Diacylglycerols in feces of healthy six-month-old human infants

Feces from healthy six-month-old infants were analysed by targeted LC-MS/MS for six diacylglycerol species. Diacylglycerols in the gut arise mainly from the breakdown of dietary triglycerides by lipases, and they also act as lipid second messengers inside cells.

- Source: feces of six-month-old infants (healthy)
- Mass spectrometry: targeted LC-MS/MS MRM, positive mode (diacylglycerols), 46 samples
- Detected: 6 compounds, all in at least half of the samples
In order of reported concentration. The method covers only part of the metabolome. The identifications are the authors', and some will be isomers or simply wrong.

1. DG 16:0_18:1 | detected in 45 of 46
2. DG 18:0_18:2
3. DG 18:1_18:1 | detected in 42 of 46
4. DG 16:0_16:0
5. DG 18:0_18:0
6. DG 18:0_20:4 | detected in 45 of 46

DG 16:0_18:1 is the most abundant species, which matches palmitic and oleic acid being the main fatty acids of milk fat. The arachidonate-containing DG 18:0_20:4 is a minor component.